Gallus gallus KIDINS220 ANK_REP_REGION domain-containing protein

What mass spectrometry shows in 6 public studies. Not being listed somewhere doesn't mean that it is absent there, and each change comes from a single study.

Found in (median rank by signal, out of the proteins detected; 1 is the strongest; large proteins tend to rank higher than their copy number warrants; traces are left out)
- bursa of Fabricius (Gallus gallus with Reticuloendotheliosis virus)  no. 1900 of 5600 (1 study)
- brain  no. 2000 of 6300 (1 study)
- DT40 cells  no. 3200 of 6100 (1 study)
- midbrain  no. 3300 of 5800 (1 study)
- chondrogenic micromass culture  no. 3900 of 5900 (1 study)

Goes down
- day 15 vs day 1 of chondrogenic culture — chondrogenic micromass cultures from chicken embryonic limb bud chondroprogenitor cells — 2.5× (n=3)
- day 6 vs day 1 of chondrogenic culture — chondrogenic micromass cultures from chicken embryonic limb bud chondroprogenitor cells — 2.1× (n=3)

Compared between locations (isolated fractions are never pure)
- migrasomes (collagen) vs cell body — Gallus gallus embryo cells — 1.5× higher (n=3)